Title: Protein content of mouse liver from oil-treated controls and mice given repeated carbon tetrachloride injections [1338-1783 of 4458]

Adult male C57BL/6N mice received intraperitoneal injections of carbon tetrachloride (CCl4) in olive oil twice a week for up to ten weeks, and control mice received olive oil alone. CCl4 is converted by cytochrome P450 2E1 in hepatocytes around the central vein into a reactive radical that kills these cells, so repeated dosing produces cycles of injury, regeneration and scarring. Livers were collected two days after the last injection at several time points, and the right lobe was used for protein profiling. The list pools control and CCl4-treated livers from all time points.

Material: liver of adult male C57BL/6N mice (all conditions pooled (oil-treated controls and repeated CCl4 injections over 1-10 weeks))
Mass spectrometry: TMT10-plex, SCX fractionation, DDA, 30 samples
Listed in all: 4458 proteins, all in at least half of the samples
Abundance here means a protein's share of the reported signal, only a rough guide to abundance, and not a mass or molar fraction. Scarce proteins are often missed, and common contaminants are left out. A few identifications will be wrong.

N-fatty-acyl-amino acid synthase/hydrolase PM20D1 (Pm20d1): 0.019%; Splicing factor 3B subunit 3 (Sf3b3): 0.019%; Nascent polypeptide-associated complex subunit alpha, muscle-specific form (Naca): 0.019%; Iron-sulfur clusters transporter ABCB7, mitochondrial (Abcb7): 0.019%; Phosphoribosyl pyrophosphate synthase-associated protein 1 (Prpsap1): 0.019%; Na(+)/H(+) exchange regulatory cofactor NHE-RF1 (Nherf1): 0.018%; Troponin T, fast skeletal muscle (Tnnt3): 0.018%; Probable E3 ubiquitin-protein ligase HERC4 (Herc4): 0.018%; Actin-related protein 2/3 complex subunit 4 (Arpc4): 0.018%; Myosin-binding protein C, fast-type (Mybpc2): 0.018%; Transcription factor BTF3 homolog 4 (Btf3l4): 0.018%; Phosphoinositide 3-kinase adapter protein 1 (Pik3ap1): 0.018%; NEDD8-activating enzyme E1 catalytic subunit (Uba3): 0.018%; V-type proton ATPase subunit d 1 (Atp6v0d1): 0.018%; Cytochrome c, somatic (Cycs): 0.018%; NADH dehydrogenase [ubiquinone] 1 beta subcomplex subunit 4 (Ndufb4): 0.018%; Guanine nucleotide-binding protein G(I)/G(S)/G(T) subunit beta-1 (Gnb1): 0.018%; Sorbin and SH3 domain-containing protein 1 (Sorbs1): 0.018%.
55 kDa erythrocyte membrane protein (Mpp1): 0.018%; Decorin (Dcn): 0.018%; SUMO-activating enzyme subunit 1 (Sae1): 0.018%; Sodium/potassium-transporting ATPase subunit beta-1 (Atp1b1): 0.018%; Small ribosomal subunit protein uS10 (Rps20): 0.018%; Glucosamine-6-phosphate deaminase 1 (Gnpda1): 0.018%; Small ribosomal subunit protein uS19 (Rps15): 0.018%; Apoptotic chromatin condensation inducer in the nucleus (Acin1): 0.018%; Pyridoxine-5'-phosphate oxidase (Pnpo): 0.018%; Signal peptide peptidase (Hm13): 0.018%; NADH dehydrogenase [ubiquinone] 1 beta subcomplex subunit 9 (Ndufb9): 0.018%; Phosphoribosylformylglycinamidine synthase (Pfas): 0.018%; Protein mono-ADP-ribosyltransferase PARP9 (Parp9): 0.018%; Indoleamine 2,3-dioxygenase 2 (Ido2): 0.018%; Molybdenum cofactor sulfurase (Mocos): 0.018%; Cysteine desulfurase (Nfs1): 0.018%; Lysosomal alpha-mannosidase (Man2b1): 0.018%; Serrate RNA effector molecule homolog (Srrt): 0.018%.
Oxaloacetate tautomerase FAHD1, mitochondrial (Fahd1): 0.018%; Transmembrane emp24 domain-containing protein 2 (Tmed2): 0.018%; Thyroid hormone receptor-associated protein 3 (Thrap3): 0.018%; Sedoheptulokinase (Shpk): 0.018%; Cleavage and polyadenylation specificity factor subunit 6 (Cpsf6): 0.018%; NADH dehydrogenase [ubiquinone] 1 beta subcomplex subunit 11, mitochondrial (Ndufb11): 0.018%; NADH dehydrogenase [ubiquinone] 1 alpha subcomplex subunit 2 (Ndufa2): 0.018%; Histone H1.5 (H1-5): 0.018%; Carbonic anhydrase 1 (Ca1): 0.018%; Tyrosine aminotransferase (Tat): 0.018%; Proteasome subunit beta type-2 (Psmb2): 0.018%; Protein DEK (Dek): 0.018%; ATP-dependent zinc metalloprotease YME1L1 (Yme1l1): 0.018%; NADH dehydrogenase [ubiquinone] 1 subunit C2 (Ndufc2): 0.018%; Tropomodulin-3 (Tmod3): 0.018%; Large ribosomal subunit protein eL20 (Rpl18a): 0.018%; Tubulin alpha-1A chain (Tuba1a/Tuba3a): 0.018%; Phosphopentomutase (Pgm2): 0.018%.
Peroxisomal ATPase PEX6 (Pex6): 0.018%; Sideroflexin-2 (Sfxn2): 0.018%; Cullin-2 (Cul2): 0.018%; Sorting nexin-1 (Snx1): 0.017%; AP-3 complex subunit delta-1 (Ap3d1): 0.017%; NEDD8-conjugating enzyme Ubc12 (Ube2m): 0.017%; Secretory carrier-associated membrane protein 3 (Scamp3): 0.017%; Very-long-chain enoyl-CoA reductase (Tecr): 0.017%; Acireductone dioxygenase (Adi1): 0.017%; Copine-1 (Cpne1): 0.017%; Peptidyl-prolyl cis-trans isomerase FKBP3 (Fkbp3): 0.017%; Acyl-CoA (8-3)-desaturase (Fads1): 0.017%; CAAX prenyl protease 1 homolog (Zmpste24): 0.017%; YTH domain-containing family protein 3 (Ythdf3): 0.017%; Complement factor I (Cfi): 0.017%; Serine/threonine-protein phosphatase CPPED1 (Cpped1): 0.017%; Protein phosphatase 1 regulatory subunit 7 (Ppp1r7): 0.017%; GTP cyclohydrolase 1 feedback regulatory protein (Gchfr): 0.017%.
Xaa-Pro aminopeptidase 1 (Xpnpep1): 0.017%; EMILIN-1 (Emilin1): 0.017%; Poly(rC)-binding protein 2 (Pcbp2): 0.017%; Eukaryotic translation initiation factor 3 subunit K (Eif3k): 0.017%; 182 kDa tankyrase-1-binding protein (Tnks1bp1): 0.017%; Multifunctional protein CAD (Cad): 0.017%; Alpha-N-acetylgalactosaminidase (Naga): 0.017%; Eukaryotic translation elongation factor 1 epsilon-1 (Eef1e1): 0.017%; BAG family molecular chaperone regulator 3 (Bag3): 0.017%; Inter-alpha-trypsin inhibitor heavy chain H3 (Itih3): 0.017%; Metaxin-1 (Mtx1): 0.017%; Calsequestrin-1 (Casq1): 0.017%; Protein kinase C and casein kinase II substrate protein 3 (Pacsin3): 0.017%; C2 domain-containing protein 2 (C2cd2): 0.017%; Membrane-associated progesterone receptor component 2 (Pgrmc2): 0.017%; Glutathione S-transferase A4 (Gsta4): 0.017%; Uroporphyrinogen decarboxylase (Urod): 0.017%; Methylthioribulose-1-phosphate dehydratase (Apip): 0.017%.
Signal recognition particle receptor subunit alpha (Srpra): 0.017%; Peroxisomal membrane protein PEX14 (Pex14): 0.017%; Peptidyl-prolyl cis-trans isomerase F, mitochondrial (Ppif): 0.017%; Ran GTPase-activating protein 1 (Rangap1): 0.017%; Small ribosomal subunit protein mS27 (Mrps27): 0.017%; E3 ubiquitin-protein ligase HUWE1 (Huwe1): 0.017%; Eukaryotic initiation factor 4A-III (Eif4a3): 0.017%; Casein kinase II subunit alpha (Csnk2a1): 0.017%; Elongation factor Ts, mitochondrial (Tsfm): 0.017%; Troponin I, fast skeletal muscle (Tnni2): 0.017%; Oligoribonuclease, mitochondrial (Rexo2): 0.017%; Ubiquitin-like-conjugating enzyme ATG3 (Atg3): 0.017%; Elongin-C (Eloc): 0.017%; Selenide, water dikinase 2 (Sephs2): 0.017%; Eukaryotic translation initiation factor 1A, X-chromosomal (Eif1ax/Eif1a): 0.017%; Structural maintenance of chromosomes protein 3 (Smc3): 0.017%; Vesicle-trafficking protein SEC22b (Sec22b): 0.017%; Complement C5 (C5): 0.017%.
Bcl-2-like protein 13 (Bcl2l13): 0.017%; Programmed cell death protein 4 (Pdcd4): 0.017%; Heterochromatin protein 1-binding protein 3 (Hp1bp3): 0.017%; Peptidyl-prolyl cis-trans isomerase FKBP5 (Fkbp5): 0.017%; Protein AMBP (Ambp): 0.017%; Inhibitor of carbonic anhydrase (Inhca): 0.016%; Scaffold attachment factor B1 (Safb): 0.016%; Ankyrin-1 (Ank1): 0.016%; RNA-binding protein 14 (Rbm14): 0.016%; F-box only protein 6 (Fbxo6): 0.016%; Proliferating cell nuclear antigen (Pcna): 0.016%; U1 small nuclear ribonucleoprotein 70 kDa (Snrnp70): 0.016%; Actin-histidine N-methyltransferase (Setd3): 0.016%; La-related protein 4 (Larp4): 0.016%; Protein phosphatase 1A (Ppm1a): 0.016%; Probable aminopeptidase NPEPL1 (Npepl1): 0.016%; Heat shock protein beta-1 (Hspb1): 0.016%; Tubulin-specific chaperone A (Tbca): 0.016%.
Nidogen-1 (Nid1): 0.016%; Low affinity immunoglobulin gamma Fc region receptor II (Fcgr2): 0.016%; Tropomyosin alpha-4 chain (Tpm4): 0.016%; Synaptojanin-2-binding protein (Synj2bp): 0.016%; Protein transport protein Sec61 subunit beta (Sec61b): 0.016%; Probable ATP-dependent RNA helicase DDX17 (Ddx17): 0.016%; Chitinase-like protein 3 (Chil3): 0.016%; Small ribosomal subunit protein uS11 (Rps14): 0.016%; Golgi apparatus protein 1 (Glg1): 0.016%; Methionine aminopeptidase 2 (Metap2): 0.016%; Adenylate kinase isoenzyme 1 (Ak1): 0.016%; Glia maturation factor beta (Gmfb): 0.016%; Mannose-binding protein C (Mbl2): 0.016%; Lysophospholipid acyltransferase 5 (Lpcat3): 0.016%; GDP-L-fucose synthase (Gfus): 0.016%; Putative lipid scramblase CLPTM1 (Clptm1): 0.016%; Cholinesterase (Bche): 0.016%; Carnitine O-acetyltransferase (Crat): 0.016%.
C-terminal-binding protein 1 (Ctbp1/Ctbp2): 0.016%; ATP synthase F(0) complex subunit k, mitochondrial (Atp5mk): 0.016%; Leukotriene-B4 omega-hydroxylase 3 (Cyp4f14): 0.016%; Adenosine 5'-monophosphoramidase HINT1 (Hint1): 0.016%; Platelet-activating factor acetylhydrolase IB subunit beta (Pafah1b1): 0.016%; Cation-dependent mannose-6-phosphate receptor (M6pr): 0.016%; Cytoskeleton-associated protein 4 (Ckap4): 0.016%; UDP-glucuronosyltransferase 1A9 (Ugt1a9): 0.016%; Major urinary protein 20 (Mup20): 0.016%; DAZ-associated protein 1 (Dazap1): 0.016%; Sulfate anion transporter 1 (Slc26a1): 0.016%; Ran-specific GTPase-activating protein (Ranbp1): 0.016%; Coronin-1C (Coro1c): 0.016%; Carboxylesterase 1E (Ces1e): 0.016%; E3 ubiquitin/ISG15 ligase TRIM25 (Trim25): 0.016%; Epidermal growth factor receptor substrate 15 (Eps15): 0.016%; C-type lectin domain family 4 member F (Clec4f): 0.016%; Transcription factor A, mitochondrial (Tfam): 0.016%.
Adenylate kinase 4, mitochondrial (Ak4): 0.016%; Metastasis-associated protein MTA2 (Mta2): 0.016%; Secernin-3 (Scrn3): 0.016%; Beta-centractin (Actr1b): 0.016%; Asialoglycoprotein receptor 1 (Asgr1): 0.016%; E3 ubiquitin-protein ligase RNF114 (Rnf114): 0.016%; NADH dehydrogenase [ubiquinone] 1 alpha subcomplex assembly factor 2 (Ndufaf2): 0.016%; Small ribosomal subunit protein uS5m (Mrps5): 0.016%; Tropomyosin alpha-3 chain (Tpm3): 0.016%; DNA topoisomerase 2-beta (Top2b): 0.016%; Large ribosomal subunit protein eL27 (Rpl27): 0.015%; Acetoacetyl-CoA synthetase (Aacs): 0.015%; UBX domain-containing protein 1 (Ubxn1): 0.015%; Talin-2 (Tln2): 0.015%; Phytanoyl-CoA dioxygenase domain-containing protein 1 (Phyhd1): 0.015%; Coronin-7 (Coro7): 0.015%; N-acylneuraminate cytidylyltransferase (Cmas): 0.015%; RNA-binding protein 39 (Rbm39): 0.015%.
Dual specificity protein phosphatase 3 (Dusp3): 0.015%; SWI/SNF-related matrix-associated actin-dependent regulator of chromatin subfamily A member 5 (Smarca5): 0.015%; ADP-ribose pyrophosphatase, mitochondrial (Nudt9): 0.015%; Copper transport protein ATOX1 (Atox1): 0.015%; Histone H1.3 (H1-3): 0.015%; Collagen alpha-1(XVIII) chain (Col18a1): 0.015%; Protein adenylyltransferase SelO, mitochondrial (Selenoo): 0.015%; Alpha-1-antitrypsin 1-2 (Serpina1b): 0.015%; All-trans-retinol 13,14-reductase (Retsat): 0.015%; High mobility group nucleosome-binding domain-containing protein 5 (Hmgn5): 0.015%; Mitogen-activated protein kinase 14 (Mapk14): 0.015%; Flavin-containing monooxygenase 3 (Fmo3): 0.015%; Ras-related protein Rab-8A (Rab8a): 0.015%; Importin subunit alpha-4 (Kpna3): 0.015%; Ataxin-2-like protein (Atxn2l): 0.015%; Platelet-activating factor acetylhydrolase 2, cytoplasmic (Pafah2): 0.015%; Vitamin K-dependent gamma-carboxylase (Ggcx): 0.015%; Sorting nexin-3 (Snx3): 0.015%.
Alpha-2-macroglobulin receptor-associated protein (Lrpap1): 0.015%; Eukaryotic translation initiation factor 3 subunit F (Eif3f): 0.015%; Ubiquitin-conjugating enzyme E2 D3 (Ube2d3): 0.015%; Phosphatidylcholine translocator ABCB4 (Abcb4): 0.015%; NADPH:adrenodoxin oxidoreductase, mitochondrial (Fdxr): 0.015%; Translin (Tsn): 0.015%; COP9 signalosome complex subunit 5 (Cops5): 0.015%; Fibrillin-1 (Fbn1): 0.015%; Ubiquitin-conjugating enzyme E2 L3 (Ube2l3): 0.015%; Tubulin beta-5 chain (Tubb5): 0.015%; Poly [ADP-ribose] polymerase 1 (Parp1): 0.015%; Thimet oligopeptidase (Thop1): 0.015%; Small ribosomal subunit protein eS26 (Rps26): 0.015%; Histone H1.1 (H1-1): 0.015%; NAD-capped RNA hydrolase NUDT12 (Nudt12): 0.015%; Ubiquitin carboxyl-terminal hydrolase 47 (Usp47): 0.015%; Myotrophin (Mtpn): 0.015%; Mannose-6-phosphate isomerase (Mpi): 0.015%.
Syntaxin-binding protein 3 (Stxbp3): 0.015%; Ras-related protein Rab-9A (Rab9a): 0.015%; N-acetylneuraminate-9-phosphate synthase (Nans): 0.015%; O-phosphoseryl-tRNA(Sec) selenium transferase (Sepsecs): 0.015%; Band 4.1-like protein 5 (Epb41l5): 0.015%; NPC intracellular cholesterol transporter 2 (Npc2): 0.015%; Plasma protease C1 inhibitor (Serping1): 0.015%; STE20-like serine/threonine-protein kinase (Slk): 0.015%; Neutrophilic granule protein (Ngp): 0.015%; Translocon-associated protein subunit delta (Ssr4): 0.015%; Ubiquitin thioesterase OTUB1 (Otub1): 0.015%; Guanine nucleotide-exchange factor SEC12 (Preb): 0.015%; RWD domain-containing protein 1 (Rwdd1): 0.015%; Lysosomal protective protein (Ctsa): 0.015%; Ataxin-2 (Atxn2): 0.015%; Fermitin family homolog 3 (Fermt3): 0.015%; Complement component C8 beta chain (C8b): 0.015%; Small ribosomal subunit protein eS7 (Rps7): 0.015%.
Mitochondrial fission 1 protein (Fis1): 0.015%; Ig gamma-1 chain C region secreted form (Ighg1): 0.014%; Heterogeneous nuclear ribonucleoprotein L-like (Hnrnpll): 0.014%; Starch-binding domain-containing protein 1 (Stbd1): 0.014%; Splicing factor 1 (Sf1): 0.014%; Acyl-CoA desaturase 1 (Scd1/Scd3): 0.014%; Acyl-coenzyme A thioesterase 2, mitochondrial (Acot2): 0.014%; Small ribosomal subunit protein uS17m (Mrps17): 0.014%; C-Jun-amino-terminal kinase-interacting protein 4 (Spag9): 0.014%; THO complex subunit 4 (Alyref): 0.014%; Heme oxygenase 2 (Hmox2): 0.014%; Dolichyl-diphosphooligosaccharide--protein glycosyltransferase subunit STT3B (Stt3b): 0.014%; Heterogeneous nuclear ribonucleoprotein U-like protein 1 (Hnrnpul1): 0.014%; Ubiquitin carboxyl-terminal hydrolase isozyme L5 (Uchl5): 0.014%; Plexin-B2 (Plxnb2): 0.014%; Iron-sulfur cluster assembly enzyme ISCU (Iscu): 0.014%; Fatty acid-binding protein, intestinal (Fabp2): 0.014%; Cytochrome c oxidase assembly factor 7 (Coa7): 0.014%.
Large ribosomal subunit protein eL21 (Rpl21): 0.014%; Periplakin (Ppl): 0.014%; A-kinase anchor protein 1, mitochondrial (Akap1): 0.014%; Vacuolar protein sorting-associated protein 4B (Vps4b): 0.014%; 5'(3')-deoxyribonucleotidase, cytosolic type (Nt5c): 0.014%; 5-formyltetrahydrofolate cyclo-ligase (Mthfs): 0.014%; Adrenodoxin, mitochondrial (Fdx1): 0.014%; Leucine-rich repeat-containing protein 47 (Lrrc47): 0.014%; Pirin (Pir): 0.014%; Coatomer subunit epsilon (Cope): 0.014%; Ethanolamine kinase 2 (Etnk2): 0.014%; Methylglutaconyl-CoA hydratase, mitochondrial (Auh): 0.014%; Acid ceramidase (Asah1): 0.014%; NADH dehydrogenase [ubiquinone] 1 beta subcomplex subunit 8, mitochondrial (Ndufb8): 0.014%; Oxysterol-binding protein 1 (Osbp): 0.014%; Cysteine and glycine-rich protein 1 (Csrp1): 0.014%; Large ribosomal subunit protein P1 (Rplp1): 0.014%; Peflin (Pef1): 0.014%.
Cytochrome P450 4A12A (Cyp4a12a): 0.014%; Large ribosomal subunit protein eL33 (Rpl35a): 0.014%; Aldo-keto reductase family 1 member B1 (Akr1b1): 0.014%; Cullin-3 (Cul3): 0.014%; Dehydrogenase/reductase SDR family member 11 (Dhrs11): 0.014%; CD2-associated protein (Cd2ap): 0.014%; Kinectin (Ktn1): 0.014%; Mannose-1-phosphate guanylyltransferase catalytic subunit beta (Gmppb): 0.014%; Centromere protein V (Cenpv): 0.014%; Protein sel-1 homolog 1 (Sel1l): 0.014%; ER membrane protein complex subunit 1 (Emc1): 0.014%; 26S proteasome non-ATPase regulatory subunit 4 (Psmd4): 0.014%; Cytochrome b-c1 complex subunit 9 (Uqcr10): 0.014%; Calpain small subunit 1 (Capns1): 0.014%; Thioredoxin domain-containing protein 17 (Txndc17): 0.014%; FAS-associated factor 2 (Faf2): 0.014%; Retinol-binding protein 4 (Rbp4): 0.014%; Proteasome activator complex subunit 3 (Psme3): 0.014%.
Torsin-1A-interacting protein 1 (Tor1aip1): 0.014%; V-type proton ATPase subunit H (Atp6v1h): 0.014%; 1-phosphatidylinositol 4,5-bisphosphate phosphodiesterase eta-1 (Plch1): 0.014%; Beta-1-syntrophin (Sntb1): 0.014%; Lysosomal alpha-glucosidase (Gaa): 0.014%; Acyl-coenzyme A diphosphatase NUDT19 (Nudt19): 0.014%; TBC1 domain family member 15 (Tbc1d15): 0.014%; Amino acid transporter heavy chain SLC3A2 (Slc3a2): 0.014%; Solute carrier family 2, facilitated glucose transporter member 2 (Slc2a2): 0.014%; Glutathione peroxidase 3 (Gpx3): 0.014%; ATP-dependent RNA helicase DHX29 (Dhx29): 0.014%; Ubiquinone biosynthesis O-methyltransferase, mitochondrial (Coq3): 0.014%; ADP-ribosylation factor GTPase-activating protein 1 (Arfgap1): 0.014%; Calcyclin-binding protein (Cacybp): 0.014%; Superkiller complex protein 8 (Skic8): 0.014%; Myc box-dependent-interacting protein 1 (Bin1): 0.014%; Cation-independent mannose-6-phosphate receptor (Igf2r): 0.014%; Protein HTATIP2 (Htatip2): 0.013%.
Chromobox protein homolog 1 (Cbx1): 0.013%; GTPase IMAP family member 4 (Gimap4): 0.013%; Mitochondrial import receptor subunit TOM22 homolog (Tomm22): 0.013%; Splicing factor 3B subunit 6 (Sf3b6): 0.013%; NAD-dependent protein deacetylase sirtuin-2 (Sirt2): 0.013%; Histone deacetylase complex subunit SAP18 (Sap18): 0.013%; Endophilin-B1 (Sh3glb1): 0.013%; Small ribosomal subunit protein mS22 (Mrps22): 0.013%; Selenide, water dikinase 1 (Sephs1): 0.013%; Cytoplasmic dynein 1 light intermediate chain 1 (Dync1li1): 0.013%; Dynein light chain 2, cytoplasmic (Dynll2): 0.013%; Stromal cell-derived factor 2-like protein 1 (Sdf2l1): 0.013%; Large ribosomal subunit protein uL11m (Mrpl11): 0.013%; COP9 signalosome complex subunit 2 (Cops2): 0.013%; Laminin subunit beta-2 (Lamb2): 0.013%; Lysosome-associated membrane glycoprotein 2 (Lamp2): 0.013%; Small ribosomal subunit protein eS21 (Rps21): 0.013%; Lysozyme C-2 (Lyz2): 0.013%.
3-oxoacyl-[acyl-carrier-protein] reductase (Cbr4): 0.013%; Caspase-8 (Casp8): 0.013%; Pancreatic alpha-amylase 2a5 (Amy2a5): 0.013%; Gamma-glutamylaminecyclotransferase (Ggact): 0.013%; Transmembrane 9 superfamily member 3 (Tm9sf3): 0.013%; Pyruvate dehydrogenase protein X component, mitochondrial (Pdhx): 0.013%; Delta(14)-sterol reductase LBR (Lbr): 0.013%; Nicotinamide N-methyltransferase (Nnmt): 0.013%; Apolipoprotein A-II (Apoa2): 0.013%; Protein S100-A8 (S100a8): 0.013%; ELAV-like protein 1 (Elavl1): 0.013%; Drebrin-like protein (Dbnl): 0.013%; Squalene synthase (Fdft1): 0.013%; Cytoplasmic dynein 1 intermediate chain 2 (Dync1i2): 0.013%; Collagen alpha-2(I) chain (Col1a2): 0.013%; Arylamine N-acetyltransferase 2 (Nat2): 0.013%; Beta-2-microglobulin (B2m): 0.013%; Protein CDV3 (Cdv3): 0.013%.
Collagen alpha-5(VI) chain (Col6a5): 0.013%; Mitochondrial Rho GTPase 1 (Rhot1): 0.013%; Cell cycle and apoptosis regulator protein 2 (Ccar2): 0.013%; CXXC motif containing zinc binding protein (Czib): 0.013%; Four and a half LIM domains protein 1 (Fhl1): 0.013%; Transmembrane protein 205 (Tmem205): 0.013%; Importin-4 (Ipo4): 0.013%; ERO1-like protein beta (Ero1b): 0.013%; Prolargin (Prelp): 0.013%; N-myc-interactor (Nmi): 0.013%; Ezrin (Ezr): 0.013%; Ubiquitin carboxyl-terminal hydrolase 15 (Usp15): 0.013%; Complement component C8 gamma chain (C8g): 0.013%; Beta-hexosaminidase subunit beta (Hexb): 0.013%; KN motif and ankyrin repeat domain-containing protein 2 (Kank2): 0.013%; 1-acyl-sn-glycerol-3-phosphate acyltransferase beta (Agpat2): 0.013%; Caspase-3 (Casp3): 0.013%; Interferon-induced very large GTPase 1 (Gvin1): 0.013%.
Large ribosomal subunit protein bL12m (Mrpl12): 0.013%; Apoptosis inhibitor 5 (Api5): 0.013%; Cytochrome P450 3A25 (Cyp3a25): 0.013%; Vacuolar protein sorting-associated protein 29 (Vps29): 0.013%; Small ribosomal subunit protein mS31 (Mrps31): 0.013%; Zinc finger CCCH-type antiviral protein 1 (Zc3hav1): 0.013%; Plasma membrane calcium-transporting ATPase 1 (Atp2b1): 0.013%; H-2 class I histocompatibility antigen, Q10 alpha chain (H2-Q10): 0.013%; Eukaryotic translation initiation factor 3 subunit M (Eif3m): 0.013%; Large ribosomal subunit protein eL29 (Rpl29): 0.013%; Epidermal growth factor receptor substrate 15-like 1 (Eps15l1): 0.013%; CYFIP-related Rac1 interactor B (Cyrib): 0.013%; Far upstream element-binding protein 1 (Fubp1): 0.013%; Diphosphomevalonate decarboxylase (Mvd): 0.013%; ATP synthase F(1) complex subunit delta, mitochondrial (Atp5f1d): 0.013%; Growth arrest-specific protein 2 (Gas2): 0.013%; Dual specificity mitogen-activated protein kinase kinase 3 (Map2k3): 0.013%; Ras-related protein Rab-10 (Rab10): 0.013%.
Serine/threonine-protein phosphatase 6 regulatory subunit 1 (Ppp6r1): 0.013%; Paxillin (Pxn): 0.013%; Protein numb homolog (Numb): 0.012%; Transcription elongation factor SPT5 (Supt5h): 0.012%; U1 small nuclear ribonucleoprotein C (Snrpc): 0.012%; Endothelial differentiation-related factor 1 (Edf1): 0.012%; 3 beta-hydroxysteroid dehydrogenase type 7 (Hsd3b7): 0.012%; Heterogeneous nuclear ribonucleoprotein A0 (Hnrnpa0): 0.012%; Cysteine-rich protein 2 (Crip2): 0.012%; Procathepsin L (Ctsl): 0.012%; Prostaglandin E synthase 3 (Ptges3): 0.012%; UDP-glucuronosyltransferase 3A2 (Ugt3a2): 0.012%; RNA-binding protein Raly (Raly): 0.012%; Interferon-activable protein 204 (Ifi204): 0.012%; Serine/threonine-protein kinase OSR1 (Oxsr1): 0.012%; GTPase HRas (Hras): 0.012%; Ganglioside GM2 activator (Gm2a): 0.012%; Small ribosomal subunit protein eS28 (Rps28): 0.012%.
Caveolae-associated protein 1 (Cavin1): 0.012%; Ras-related protein Ral-A (Rala): 0.012%; Inositol monophosphatase 1 (Impa1): 0.012%; FK506-binding protein 15 (Fkbp15): 0.012%; Importin-9 (Ipo9): 0.012%; ER membrane protein complex subunit 2 (Emc2): 0.012%; Serine/arginine-rich splicing factor 7 (Srsf7): 0.012%; Translocation protein SEC62 (Sec62): 0.012%; Coatomer subunit gamma-2 (Copg2): 0.012%; Guanine nucleotide-binding protein G(I)/G(S)/G(O) subunit gamma-12 (Gng12): 0.012%; Perilipin-2 (Plin2): 0.012%; Guanine nucleotide-binding protein G(i) subunit alpha-3 (Gnai3): 0.012%; Small ribosomal subunit protein uS9m (Mrps9): 0.012%; Sodium-coupled neutral amino acid transporter 3 (Slc38a3): 0.012%; Protein MEMO1 (Memo1): 0.012%; Zinc transporter SLC39A7 (Slc39a7): 0.012%; Protein odr-4 homolog (Odr4): 0.012%; Large ribosomal subunit protein eL30 (Rpl30): 0.012%.
Nucleolar and coiled-body phosphoprotein 1 (Nolc1): 0.012%; Ectonucleotide pyrophosphatase/phosphodiesterase family member 1 (Enpp1): 0.012%; E3 ubiquitin-protein ligase DTX3L (Dtx3l): 0.012%; GTPase-activating protein and VPS9 domain-containing protein 1 (Gapvd1): 0.012%; COP9 signalosome complex subunit 1 (Gps1): 0.012%; Interferon regulatory factor 3 (Irf3): 0.012%; Brefeldin A-inhibited guanine nucleotide-exchange protein 1 (Arfgef1): 0.012%; Cell adhesion molecule CEACAM1 (Ceacam1): 0.012%; Endonuclease G, mitochondrial (Endog): 0.012%; All-trans-retinol dehydrogenase [NAD(+)] ADH4 (Adh4): 0.012%; N-acetyl-D-glucosamine kinase (Nagk): 0.012%; Adapter molecule crk (Crk): 0.012%; Collagen alpha-1(I) chain (Col1a1): 0.012%; Serine/arginine repetitive matrix protein 2 (Srrm2): 0.012%; Delta(24)-sterol reductase (Dhcr24): 0.012%; Histone H1.2 (H1-2): 0.012%; Nuclear pore complex protein Nup93 (Nup93): 0.012%; Single-stranded DNA-binding protein, mitochondrial (Ssbp1): 0.012%.
Golgin subfamily A member 2 (Golga2): 0.012%; Prefoldin subunit 3 (Vbp1): 0.012%; Cytochrome b-c1 complex subunit 8 (Uqcrq): 0.012%; ATP synthase mitochondrial F1 complex assembly factor 2 (Atpaf2): 0.012%; UDP-glucuronosyltransferase 3A1 (Ugt3a1): 0.012%; Peroxisomal biogenesis factor 19 (Pex19): 0.012%; Proteasome assembly chaperone 1 (Psmg1): 0.012%; Alpha-2-antiplasmin (Serpinf2): 0.012%; Alpha-centractin (Actr1a): 0.012%; Coatomer subunit zeta-1 (Copz1): 0.012%; Elongation factor-like GTPase 1 (Efl1): 0.012%; Leucine-rich repeat flightless-interacting protein 1 (Lrrfip1): 0.012%; COP9 signalosome complex subunit 6 (Cops6): 0.012%; Osteoclast-stimulating factor 1 (Ostf1): 0.012%.